TG 16:1_32:3

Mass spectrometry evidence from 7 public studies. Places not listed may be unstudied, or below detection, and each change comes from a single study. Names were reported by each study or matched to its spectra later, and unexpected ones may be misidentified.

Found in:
  blood plasma (Homo sapiens): 3 studies
  blood serum (Homo sapiens): 1 study
  umbilical cord blood plasma (Homo sapiens): 1 study
  liver (Mus musculus): 1 study
  white adipose tissue (Myotis lucifugus): 1 study

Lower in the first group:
  chronic 10% CCl4 vs olive oil control, in liver of adult male mice: 2-fold (n=6)